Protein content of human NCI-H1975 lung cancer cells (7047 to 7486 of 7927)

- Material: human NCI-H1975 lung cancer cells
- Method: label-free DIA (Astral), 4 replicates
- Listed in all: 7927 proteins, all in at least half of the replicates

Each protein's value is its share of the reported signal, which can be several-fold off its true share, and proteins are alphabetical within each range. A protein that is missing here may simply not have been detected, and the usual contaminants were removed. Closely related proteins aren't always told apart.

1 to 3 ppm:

| Gene | Protein name |
| --- | --- |
| ABCA1 | Phospholipid-transporting ATPase ABCA1 |
| ABCA3 | Phospholipid-transporting ATPase ABCA3 |
| ABCC3 | ATP-binding cassette sub-family C member 3 |
| ABHD13 | Protein ABHD13 |
| ABHD17B | Alpha/beta hydrolase domain-containing protein 17B |
| ABITRAM | Protein Abitram |
| ABRACL | Costars family protein ABRACL |
| ACAD10 | Acyl-CoA dehydrogenase family member 10 |
| ACOT4 | Peroxisomal succinyl-coenzyme A thioesterase |
| ACTR3B | Actin-related protein 3B |
| ACVR1 | Activin receptor type-1 |
| ADAT1 | tRNA-specific adenosine deaminase 1 |
| AEBP2 | Zinc finger protein AEBP2 |
| AFG1L | AFG1-like ATPase |
| AIRIM | AFG2-interacting ribosome maturation factor |
| AKIP1 | A-kinase-interacting protein 1 |
| ALS2 | Alsin |
| ALS2CL | ALS2 C-terminal-like protein |
| ANKRD49 | Ankyrin repeat domain-containing protein 49 |
| AP5S1 | AP-5 complex subunit sigma-1 |
| APBB1 | Amyloid beta precursor protein binding family B member 1 |
| ARAP3 | Arf-GAP with Rho-GAP domain, ANK repeat and PH domain-containing protein 3 |
| ARHGAP19 | Rho GTPase-activating protein 19 |
| ARHGAP23 | Rho GTPase-activating protein 23 |
| ARHGAP26 | Rho GTPase-activating protein 26 |
| ARHGAP32 | Rho GTPase-activating protein 32 |
| ARHGAP42 | Rho GTPase-activating protein 42 |
| ARHGEF3 | Rho guanine nucleotide exchange factor 3 |
| ARMC5 | Armadillo repeat-containing protein 5 |
| ASNSD1 | Asparagine synthetase domain-containing protein 1 |
| ASPHD1 | Aspartate beta-hydroxylase domain-containing protein 1 |
| ASTE1 | Single-strand DNA endonuclease ASTE1 |
| ASXL1 | Polycomb group protein ASXL1 |
| ATAD2B | ATPase family AAA domain-containing protein 2B |
| ATF7IP | Activating transcription factor 7-interacting protein 1 |
| ATP9B | Probable phospholipid-transporting ATPase IIB |
| B3GALNT2 | UDP-GalNAc:beta-1,3-N-acetylgalactosaminyltransferase 2 |
| BANP | Protein BANP |
| BBS2 | BBSome complex member BBS2 |
| BBS7 | BBSome complex member BBS7 |
| BCL7B | B-cell CLL/lymphoma 7 protein family member B |
| BICRA | BRD4-interacting chromatin-remodeling complex-associated protein |
| BRWD1 | Bromodomain and WD repeat-containing protein 1 |
| BTBD1 | BTB/POZ domain-containing protein 1 |
| BTD | Biotinidase |
| C19orf47 | Uncharacterized protein C19orf47 |
| C2CD2 | C2 domain-containing protein 2 |
| C2orf76 | UPF0538 protein C2orf76 |
| CAMKK1 | Calcium/calmodulin-dependent protein kinase kinase 1 |
| CAMKMT | Calmodulin-lysine N-methyltransferase |
| CARD10 | Caspase recruitment domain-containing protein 10 |
| CASP10 | Caspase-10 |
| CASP8AP2 | CASP8-associated protein 2 |
| CCBE1 | Collagen and calcium-binding EGF domain-containing protein 1 |
| CCDC14 | Coiled-coil domain-containing protein 14 |
| CCDC32 | Coiled-coil domain-containing protein 32 |
| CCDC77 | Coiled-coil domain-containing protein 77 |
| CCDC85B | Coiled-coil domain-containing protein 85B |
| CCDC90B | Coiled-coil domain-containing protein 90B, mitochondrial |
| CCND3 | G1/S-specific cyclin-D3 |
| CD68 | Macrosialin |
| CD82 | CD82 antigen |
| CDC42BPG | Serine/threonine-protein kinase MRCK gamma |
| CDC6 | Cell division control protein 6 homolog |
| CDK18 | Cyclin-dependent kinase 18 |
| CDK19 | Cyclin-dependent kinase 19 |
| CDKN1C | Cyclin-dependent kinase inhibitor 1C |
| CEBPD | CCAAT/enhancer-binding protein delta |
| CENPK | Centromere protein K |
| CENPM | Centromere protein M |
| CEP20 | Centrosomal protein 20 |
| CEP57 | Centrosomal protein of 57 kDa |
| CFAP410 | Cilia- and flagella-associated protein 410 |
| CGNL1 | Cingulin-like protein 1 |
| CHST11 | Carbohydrate sulfotransferase 11 |
| CHST12 | Carbohydrate sulfotransferase 12 |
| CHST7 | Carbohydrate sulfotransferase 7 |
| CHTF8 | Chromosome transmission fidelity protein 8 homolog |
| CLCNKB | Chloride channel protein ClC-Kb |
| CNNM4 | Metal transporter CNNM4 |
| COQ8B | Atypical kinase COQ8B, mitochondrial |
| COX10 | Protoheme IX farnesyltransferase, mitochondrial |
| COX11 | Cytochrome c oxidase assembly protein COX11, mitochondrial |
| CPEB4 | Cytoplasmic polyadenylation element-binding protein 4 |
| CRTC3 | CREB-regulated transcription coactivator 3 |
| CSGALNACT2 | Chondroitin sulfate N-acetylgalactosaminyltransferase 2 |
| CTC1 | CST complex subunit CTC1 |
| CTDSP1 | Carboxy-terminal domain RNA polymerase II polypeptide A small phosphatase 1 |
| CUL9 | Cullin-9 |
| CXXC5 | CXXC-type zinc finger protein 5 |
| CYP27C1 | Cytochrome P450 27C1 |
| CYREN | Cell cycle regulator of non-homologous end joining |
| D2HGDH | D-2-hydroxyglutarate dehydrogenase, mitochondrial |
| DCP1B | mRNA-decapping enzyme 1B |
| DDX12P/DDX11/DDX11L8 | Putative ATP-dependent DNA helicase DDX12 |
| DDX60L | Probable ATP-dependent RNA helicase DDX60-like |
| DENND4B | DENN domain-containing protein 4B |
| DGKD | Diacylglycerol kinase delta |
| DGLUCY | D-glutamate cyclase, mitochondrial |
| DHDDS | Dehydrodolichyl diphosphate synthase complex subunit DHDDS |
| DLC1 | Rho GTPase-activating protein 7 |
| DNAJA4 | DnaJ homolog subfamily A member 4 |
| DPF3 | Zinc finger protein DPF3 |
| DPH7 | Diphthine methyltransferase |
| DPY19L4 | Probable C-mannosyltransferase DPY19L4 |
| DSEL | Dermatan-sulfate epimerase-like protein |
| DTD2 | D-aminoacyl-tRNA deacylase 2 |
| DTWD1 | tRNA-uridine aminocarboxypropyltransferase 1 |
| E4F1 | Transcription factor E4F1 |
| EEPD1 | Endonuclease/exonuclease/phosphatase family domain-containing protein 1 |
| ELL2 | RNA polymerase II elongation factor ELL2 |
| ENC1 | Ectoderm-neural cortex protein 1 |
| ENDOV | Endonuclease V |
| ENGASE | Cytosolic endo-beta-N-acetylglucosaminidase |
| EPB41L4B | Band 4.1-like protein 4B |
| ESCO1 | N-acetyltransferase ESCO1 |
| ESCO2 | N-acetyltransferase ESCO2 |
| ETV3 | ETS translocation variant 3 |
| EXT1 | Exostosin-1 |
| FAM118A | Protein FAM118A |
| FAM193A | Protein FAM193A |
| FAM204A | Protein FAM204A |
| FANCB | Fanconi anemia group B protein |
| FANCG | Fanconi anemia group G protein |
| FANCL | E3 ubiquitin-protein ligase FANCL |
| FASTK | Fas-activated serine/threonine kinase |
| FBRS | Probable fibrosin-1 |
| FBXW4 | F-box/WD repeat-containing protein 4 |
| FCSK | L-fucose kinase |
| FGD1 | FYVE, RhoGEF and PH domain-containing protein 1 |
| FHIP1A | FHF complex subunit HOOK-interacting protein 1A |
| FHIP2B | FHF complex subunit HOOK-interacting protein 2B |
| FMN1 | Formin-1 |
| FNIP1 | Folliculin-interacting protein 1 |
| FOXJ2 | Forkhead box protein J2 |
| FRMD4A | FERM domain-containing protein 4A |
| FRRS1 | Ferric-chelate reductase 1 |
| FRRS1L | DOMON domain-containing protein FRRS1L |
| FRS2 | Fibroblast growth factor receptor substrate 2 |
| FUCA1 | Tissue alpha-L-fucosidase |
| FZR1 | Fizzy-related protein homolog |
| GABPB2 | GA-binding protein subunit beta-2 |
| GALT | Galactose-1-phosphate uridylyltransferase |
| GAS2L3 | GAS2-like protein 3 |
| GFOD2 | Glucose-fructose oxidoreductase domain-containing protein 2 |
| GLCCI1 | Glucocorticoid-induced transcript 1 protein |
| GNB5 | Guanine nucleotide-binding protein subunit beta-5 |
| GNPTG | N-acetylglucosamine-1-phosphotransferase subunit gamma |
| GON7 | EKC/KEOPS complex subunit GON7 |
| GPATCH2L | G patch domain-containing protein 2-like |
| GPC1 | Glypican-1 |
| GPC6 | Glypican-6 |
| GPRC5C | G-protein coupled receptor family C group 5 member C |
| GRK5 | G protein-coupled receptor kinase 5 |
| GTF3A | Transcription factor IIIA |
| GTF3C6 | General transcription factor 3C polypeptide 6 |
| HASPIN | Serine/threonine-protein kinase haspin |
| HAUS2 | HAUS augmin-like complex subunit 2 |
| HDAC8 | Histone deacetylase 8 |
| HEG1 | Protein HEG homolog 1 |
| HSD3B7 | 3 beta-hydroxysteroid dehydrogenase type 7 |
| HSPBAP1 | HSPB1-associated protein 1 |
| HYLS1 | Centriolar and ciliogenesis-associated protein HYLS1 |
| IFFO1/IFFO2 | Non-homologous end joining factor IFFO1 |
| IFT46 | Intraflagellar transport protein 46 homolog |
| IL17RA | Interleukin-17 receptor A |
| INO80B | INO80 complex subunit B |
| IPMK | Inositol polyphosphate multikinase |
| IPP | Actin-binding protein IPP |
| IPPK | Inositol-pentakisphosphate 2-kinase |
| JMJD4 | 2-oxoglutarate and iron-dependent oxygenase JMJD4 |
| KANSL1 | KAT8 regulatory NSL complex subunit 1 |
| KAT14 | Cysteine-rich protein 2-binding protein |
| KATNBL1 | KATNB1-like protein 1 |
| KCTD18 | BTB/POZ domain-containing protein KCTD18 |
| KLHDC10 | Kelch domain-containing protein 10 |
| KLHL26 | Kelch-like protein 26 |
| KMT5A | N-lysine methyltransferase KMT5A |
| KPTN | KICSTOR complex protein kaptin |
| LARP1B | La-related protein 1B |
| LATS2 | Serine/threonine-protein kinase LATS2 |
| LIAS | Lipoyl synthase, mitochondrial |
| LIMK1 | LIM domain kinase 1 |
| LIN37 | Protein lin-37 homolog |
| LMTK2 | Serine/threonine-protein kinase LMTK2 |
| LPIN2 | Phosphatidate phosphatase LPIN2 |
| LRP11 | Low-density lipoprotein receptor-related protein 11 |
| LRP5 | Low-density lipoprotein receptor-related protein 5 |
| LRP8 | Low-density lipoprotein receptor-related protein 8 |
| LRR1 | Leucine-rich repeat protein 1 |
| MAML2 | Mastermind-like protein 2 |
| MAN2A2 | Alpha-mannosidase 2x |
| MAN2B2 | Epididymis-specific alpha-mannosidase |
| MAP3K11 | Mitogen-activated protein kinase kinase kinase 11 |
| MAPDA | N6-Methyl-AMP deaminase |
| MARCHF6 | E3 ubiquitin-protein ligase MARCHF6 |
| MBD1 | Methyl-CpG-binding domain protein 1 |
| MBTPS2 | Membrane-bound transcription factor site-2 protease |
| MCC | Colorectal mutant cancer protein |
| ME3 | NADP-dependent malic enzyme, mitochondrial |
| MECOM | Histone-lysine N-methyltransferase MECOM |
| METTL21A | Protein N-lysine methyltransferase METTL21A |
| METTL9 | Protein-L-histidine N-pros-methyltransferase |
| MID2 | Probable E3 ubiquitin-protein ligase MID2 |
| MIGA1 | Mitoguardin 1 |
| MINDY1 | Ubiquitin carboxyl-terminal hydrolase MINDY-1 |
| MLXIP | MLX-interacting protein |
| MPLKIP | M-phase-specific PLK1-interacting protein |
| MPV17L2 | Mpv17-like protein 2 |
| MSL1 | Male-specific lethal 1 homolog |
| MSRB3 | Methionine-R-sulfoxide reductase B3 |
| MT-ATP6 | ATP synthase F(0) complex subunit a |
| MTMR10 | Myotubularin-related protein 10 |
| MTMR4 | Phosphatidylinositol-3,5-bisphosphate 3-phosphatase MTMR4 |
| MUTYH | Adenine DNA glycosylase |
| MVB12B | Multivesicular body subunit 12B |
| MYOM2 | Myomesin-2 |
| N4BP2 | NEDD4-binding protein 2 |
| NAPB | Beta-soluble NSF attachment protein |
| NBR1 | Next to BRCA1 gene 1 protein |
| NCOA4 | Nuclear receptor coactivator 4 |
| NDUFB1 | NADH dehydrogenase [ubiquinone] 1 beta subcomplex subunit 1 |
| NEK3 | Serine/threonine-protein kinase Nek3 |
| NFIL3 | Nuclear factor interleukin-3-regulated protein |
| NKIRAS1 | NF-kappa-B inhibitor-interacting Ras-like protein 1 |
| NLRP1 | NACHT, LRR and PYD domains-containing protein 1 |
| NR1H2 | Oxysterols receptor LXR-beta |
| NSD1 | Histone-lysine N-methyltransferase, H3 lysine-36 specific |
| NT5DC3 | 5'-nucleotidase domain-containing protein 3 |
| OGFOD2 | 2-oxoglutarate and iron-dependent oxygenase domain-containing protein 2 |
| P4HTM | Transmembrane prolyl 4-hydroxylase |
| PABIR1 | PPP2R1A-PPP2R2A-interacting phosphatase regulator 1 |
| PAG1 | Phosphoprotein associated with glycosphingolipid-enriched microdomains 1 |
| PAK6 | Serine/threonine-protein kinase PAK 6 |
| PALM | Paralemmin-1 |
| PAN3 | PAN2-PAN3 deadenylation complex subunit PAN3 |
| PANK1 | Pantothenate kinase 1 |
| PARP16 | Protein mono-ADP-ribosyltransferase PARP16 |
| PBRM1 | Protein polybromo-1 |
| PBX2 | Pre-B-cell leukemia transcription factor 2 |
| PCDHGA1/PCDHGB6/PCDHGC3/… | Protocadherin gamma-A1 |
| PCGF1 | Polycomb group RING finger protein 1 |
| PCGF2 | Polycomb group RING finger protein 2 |
| PCMTD2 | Protein-L-isoaspartate O-methyltransferase domain-containing protein 2 |
| PDP2 | [Pyruvate dehydrogenase [acetyl-transferring]]-phosphatase 2, mitochondrial |
| PDZK1 | Na(+)/H(+) exchange regulatory cofactor NHE-RF3 |
| PECR | Peroxisomal trans-2-enoyl-CoA reductase |
| PHETA1 | Sesquipedalian-1 |
| PHLPP1 | PH domain leucine-rich repeat-containing protein phosphatase 1 |
| PIGH | Phosphatidylinositol N-acetylglucosaminyltransferase subunit H |
| PIP5K1C | Phosphatidylinositol 4-phosphate 5-kinase type-1 gamma |
| PKNOX1 | Homeobox protein PKNOX1 |
| PLEKHA3 | Pleckstrin homology domain-containing family A member 3 |
| PLPP1 | Phospholipid phosphatase 1 |
| PLTP | Phospholipid transfer protein |
| PLXNA3 | Plexin-A3 |
| POLH | DNA polymerase eta |
| POLL | DNA polymerase lambda |
| POLR2J3/POLR2J/POLR2J2 | DNA-directed RNA polymerase II subunit RPB11-b2 |
| POLR3K | DNA-directed RNA polymerase III subunit RPC10 |
| PPDPF | Pancreatic progenitor cell differentiation and proliferation factor |
| PPIP5K1 | Inositol hexakisphosphate and diphosphoinositol-pentakisphosphate kinase 1 |
| PPP1R16A | Protein phosphatase 1 regulatory subunit 16A |
| PPP1R35 | Protein phosphatase 1 regulatory subunit 35 |
| PPP2CB | Serine/threonine-protein phosphatase 2A catalytic subunit beta isoform |
| PRDM15 | PR domain zinc finger protein 15 |
| PRDM2 | PR domain zinc finger protein 2 |
| PROCR | Endothelial protein C receptor |
| PTCD2 | Pentatricopeptide repeat-containing protein 2, mitochondrial |
| R3HDM4 | R3H domain-containing protein 4 |
| RAB17 | Ras-related protein Rab-17 |
| RAB20 | Ras-related protein Rab-20 |
| RAB4B | Ras-related protein Rab-4B |
| RAD51 | DNA repair protein RAD51 homolog 1 |
| RAD51B | DNA repair protein RAD51 homolog 2 |
| RAD51D | DNA repair protein RAD51 homolog 4 |
| RASSF3 | Ras association domain-containing protein 3 |
| RBMS1 | RNA-binding motif, single-stranded-interacting protein 1 |
| RCHY1 | RING finger and CHY zinc finger domain-containing protein 1 |
| RECQL4 | ATP-dependent DNA helicase Q4 |
| RELB | Transcription factor RelB |
| RESF1 | Retroelement silencing factor 1 |
| RETREG2 | Reticulophagy regulator 2 |
| RFFL | E3 ubiquitin-protein ligase rififylin |
| RFX7 | DNA-binding protein RFX7 |
| RGP1 | RAB6A-GEF complex partner protein 2 |
| RGS12 | Regulator of G-protein signaling 12 |
| RHBDF2 | Inactive rhomboid protein 2 |
| RIC1 | Guanine nucleotide exchange factor subunit RIC1 |
| RILPL2 | RILP-like protein 2 |
| RIN3 | Ras and Rab interactor 3 |
| RMDN2 | Regulator of microtubule dynamics protein 2 |
| RNF13 | E3 ubiquitin-protein ligase RNF13 |
| RNF145 | RING finger protein 145 |
| RNF146 | E3 ubiquitin-protein ligase RNF146 |
| RNF149 | E3 ubiquitin-protein ligase RNF149 |
| RNF167 | E3 ubiquitin-protein ligase RNF167 |
| RNF4 | E3 ubiquitin-protein ligase RNF4 |
| RNF5 | E3 ubiquitin-protein ligase RNF5 |
| RPGRIP1L | Protein fantom |
| RPS6KC1 | Ribosomal protein S6 kinase delta-1 |
| RTEL1 | Regulator of telomere elongation helicase 1 |
| RTL8C/RTL8B/RTL8A | Retrotransposon Gag-like protein 8C |
| RUSC1 | AP-4 complex accessory subunit RUSC1 |
| RUSC2 | AP-4 complex accessory subunit RUSC2 |
| RWDD2B | RWD domain-containing protein 2B |
| RYBP | RING1 and YY1-binding protein |
| SATB2 | DNA-binding protein SATB2 |
| SAV1 | Protein salvador homolog 1 |
| SCNM1 | Sodium channel modifier 1 |
| SDC1 | Syndecan-1 |
| SEC14L1 | SEC14-like protein 1 |
| SEMA4B | Semaphorin-4B |
| SEMA4C | Semaphorin-4C |
| SEMA7A | Semaphorin-7A |
| SENP6 | Sentrin-specific protease 6 |
| SENP7 | Sentrin-specific protease 7 |
| SESN2 | Sestrin-2 |
| SETD1B | Histone-lysine N-methyltransferase SETD1B |
| SETD9 | SET domain-containing protein 9 |
| SEZ6L2 | Seizure 6-like protein 2 |
| SGK3 | Serine/threonine-protein kinase Sgk3 |
| SGO1 | Shugoshin 1 |
| SHPRH | E3 ubiquitin-protein ligase SHPRH |
| SINHCAF | SIN3-HDAC complex-associated factor |
| SKI | Ski oncogene |
| SLC25A51/SLC25A52 | Mitochondrial nicotinamide adenine dinucleotide transporter SLC25A51 |
| SLC35B1 | Solute carrier family 35 member B1 |
| SLC39A11 | Zinc transporter ZIP11 |
| SLC43A1 | Large neutral amino acids transporter small subunit 3 |
| SLC67A1 | Solute carrier family 67 member A1 |
| SLX4IP | Protein SLX4IP |
| SMARCD3 | SWI/SNF-related matrix-associated actin-dependent regulator of chromatin subfamily D member 3 |
| SMCR8 | Guanine nucleotide exchange protein SMCR8 |
| SNAP47 | Synaptosomal-associated protein 47 |
| SOCS6 | Suppressor of cytokine signaling 6 |
| SOS2 | Son of sevenless homolog 2 |
| SOX13 | Transcription factor SOX-13 |
| SPAG1 | Sperm-associated antigen 1 |
| SPIN2A/SPIN2B | Spindlin-2A |
| SPPL2B | Signal peptide peptidase-like 2B |
| SPRYD7 | SPRY domain-containing protein 7 |
| SPTLC3 | Serine palmitoyltransferase 3 |
| SREBF2 | Sterol regulatory element-binding protein 2 |
| SSBP4 | Single-stranded DNA-binding protein 4 |
| SSH2 | Protein phosphatase Slingshot homolog 2 |
| SSX2IP | Afadin- and alpha-actinin-binding protein |
| STC2 | Stanniocalcin-2 |
| STK35 | Serine/threonine-protein kinase 35 |
| SYT10 | Synaptotagmin-10 |
| SYTL2 | Synaptotagmin-like protein 2 |
| TAF1B | TATA box-binding protein-associated factor RNA polymerase I subunit B |
| TANK | TRAF family member-associated NF-kappa-B activator |
| TBC1D1 | TBC1 domain family member 1 |
| TBC1D7 | TBC1 domain family member 7 |
| TCEANC2 | Transcription elongation factor A N-terminal and central domain-containing protein 2 |
| TCHP | Trichoplein keratin filament-binding protein |
| TCTN3 | Tectonic-3 |
| TDG | G/T mismatch-specific thymine DNA glycosylase |
| TDRD9 | ATP-dependent RNA helicase TDRD9 |
| TEAD3 | Transcriptional enhancer factor TEF-5 |
| TECPR2 | Tectonin beta-propeller repeat-containing protein 2 |
| TEDC1 | Tubulin epsilon and delta complex protein 1 |
| TEDC2 | Tubulin epsilon and delta complex protein 2 |
| TENT2 | Poly(A) RNA polymerase GLD2 |
| TEPSIN | AP-4 complex accessory subunit Tepsin |
| TERF1 | Telomeric repeat-binding factor 1 |
| TFE3 | Transcription factor E3 |
| TGFBR2 | TGF-beta receptor type-2 |
| THAP4 | Peroxynitrite isomerase THAP4 |
| TIFA | TRAF-interacting protein with FHA domain-containing protein A |
| TIMM9 | Mitochondrial import inner membrane translocase subunit Tim9 |
| TMCO3 | Transmembrane and coiled-coil domain-containing protein 3 |
| TMCO4 | Transmembrane and coiled-coil domain-containing protein 4 |
| TMEM120B | Transmembrane protein 120B |
| TMEM131L | Transmembrane protein 131-like |
| TMEM147 | BOS complex subunit TMEM147 |
| TMEM231 | Transmembrane protein 231 |
| TMEM53 | Transmembrane protein 53 |
| TNFAIP1 | BTB/POZ domain-containing adapter for CUL3-mediated RhoA degradation protein 2 |
| TNFAIP8L1 | Tumor necrosis factor alpha-induced protein 8-like protein 1 |
| TNKS | Poly [ADP-ribose] polymerase tankyrase-1 |
| TRAF1 | TNF receptor-associated factor 1 |
| TRAF3 | TNF receptor-associated factor 3 |
| TRAK2 | Trafficking kinesin-binding protein 2 |
| TRDMT1 | tRNA (cytosine(38)-C(5))-methyltransferase |
| TRERF1 | Transcriptional-regulating factor 1 |
| TRIM68 | E3 ubiquitin-protein ligase TRIM68 |
| TRPM4 | Transient receptor potential cation channel subfamily M member 4 |
| TSKU | Tsukushi |
| TSPAN31 | Tetraspanin-31 |
| TTC7A | Tetratricopeptide repeat protein 7A |
| TXNDC11 | Thioredoxin domain-containing protein 11 |
| TYW5 | tRNA wybutosine-synthesizing protein 5 |
| UBE2E1 | Ubiquitin-conjugating enzyme E2 E1 |
| UBXN8 | UBX domain-containing protein 8 |
| ULK3 | Serine/threonine-protein kinase ULK3 |
| UNC13B | Protein unc-13 homolog B |
| UPRT | Uracil phosphoribosyltransferase homolog |
| USP37 | Ubiquitin carboxyl-terminal hydrolase 37 |
| USP38 | Ubiquitin carboxyl-terminal hydrolase 38 |
| USP42 | Ubiquitin carboxyl-terminal hydrolase 42 |
| VHL | von Hippel-Lindau disease tumor suppressor |
| VPS13D | Intermembrane lipid transfer protein VPS13D |
| VRK3 | Serine/threonine-protein kinase VRK3 |
| VWA1 | von Willebrand factor A domain-containing protein 1 |
| WDR25 | WD repeat-containing protein 25 |
| WRAP73 | WD repeat-containing protein WRAP73 |
| WWC1 | Protein KIBRA |
| XRCC3 | DNA repair protein XRCC3 |
| YIPF6 | Protein YIPF6 |
| YJU2B | Probable splicing factor YJU2B |
| ZBED5 | Zinc finger BED domain-containing protein 5 |
| ZBTB4 | Zinc finger and BTB domain-containing protein 4 |
| ZBTB43 | Zinc finger and BTB domain-containing protein 43 |
| ZDHHC14 | Palmitoyltransferase ZDHHC14 |
| ZDHHC17 | Palmitoyltransferase ZDHHC17 |
| ZDHHC7 | Palmitoyltransferase ZDHHC7 |
| ZFYVE9 | Zinc finger FYVE domain-containing protein 9 |
| ZNF395 | Zinc finger protein 395 |
| ZNF507 | Zinc finger protein 507 |
| ZNF516 | Zinc finger protein 516 |
| ZNF672 | Zinc finger protein 672 |
| ZNHIT1 | Zinc finger HIT domain-containing protein 1 |

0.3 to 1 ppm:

| Gene | Name |
| --- | --- |
| ABCC10 | ATP-binding cassette sub-family C member 10 |
| CENPN | Centromere protein N |
| ELK1 | ETS domain-containing protein Elk-1 |
| FILIP1L | Filamin A-interacting protein 1-like |
| GRIP1 | Glutamate receptor-interacting protein 1 |
| IMUP | Immortalization up-regulated protein |
| INO80C | INO80 complex subunit C |
| LMBR1 | Limb region 1 protein homolog |
| MAFF | Transcription factor MafF |
| MAST3 | Microtubule-associated serine/threonine-protein kinase 3 |
| NRG1 | Pro-neuregulin-1, membrane-bound isoform |
| PIGA | Phosphatidylinositol N-acetylglucosaminyltransferase subunit A |
| PSEN2 | Presenilin-2 |
| RGPD5 | RANBP2-like and GRIP domain-containing protein 5/6 |
| RPUSD1 | RNA pseudouridylate synthase domain-containing protein 1 |
| SNX19 | Sorting nexin-19 |